# Olfactomedin-like protein 3 (OLFML3), Bos taurus [Q0VCP3]

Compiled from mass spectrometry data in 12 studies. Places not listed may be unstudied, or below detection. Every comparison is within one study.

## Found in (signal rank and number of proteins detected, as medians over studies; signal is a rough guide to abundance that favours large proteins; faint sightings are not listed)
• long bone	no. 18 of 90 (1 study)
• vitreous humor	no. 120 of 1200 (1 study)
• anterior pituitary	no. 570 of 3800 (1 study)
• rumen epithelium	no. 1100 of 3000 (1 study)
• arcuate nucleus	no. 1400 of 4300 (1 study)
• testis	no. 1700 of 4400 (1 study)
• submandibular gland	no. 1700 of 3100 (1 study)
• kidney	no. 3400 of 5200 (1 study)

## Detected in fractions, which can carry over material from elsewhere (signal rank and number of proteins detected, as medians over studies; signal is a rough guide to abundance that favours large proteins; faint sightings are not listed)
• ovarian medulla, decellularized extracellular matrix	no. 39 of 2200 (1 study)
• bone, guanidine HCl extract	no. 35 of 620 (1 study)
• bone, hydroxylamine extract	no. 30 of 410 (1 study)
• ovarian cortex, decellularized extracellular matrix	no. 64 of 1900 (1 study)
• bone, hydroxylamine extract of residue	no. 32 of 290 (1 study)
• vitreous humor, extracellular vesicles	no. 88 of 970 (1 study)
• oviduct, decellularized extracellular matrix	no. 170 of 2500 (1 study)
• endometrium, decellularized extracellular matrix	no. 170 of 1900 (1 study)
• fetal bovine serum, small extracellular vesicles	no. 220 of 800 (1 study)

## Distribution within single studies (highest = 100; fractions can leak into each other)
• ovarian medulla decellularized extracellular matrix 100, ovarian cortex decellularized extracellular matrix 58, endometrium decellularized extracellular matrix 16, oviduct decellularized extracellular matrix 15

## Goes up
• culture medium of knee articular cartilage explants from 1-2-week-old calves | TNFα/IL-6/sIL-6R cytokines vs untreated | 4.1× (n=3)
• culture medium of knee articular cartilage explants from 1-2-week-old calves | injury plus cytokines vs untreated | 10× (n=3)

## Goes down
• anterior pituitary gland of 21-week-old Angus heifer calves | high plane of nutrition vs moderate plane of nutrition | 1.6× (n=12)
• culture medium of knee articular cartilage explants from 1-2-week-old calves | dexamethasone vs none, both with injury plus cytokines | 5.1× (n=3)

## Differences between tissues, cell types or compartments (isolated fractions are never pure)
• Bos taurus decellularized extracellular matrix | ovarian cortex vs ovarian medulla | 1.7× lower (n=10)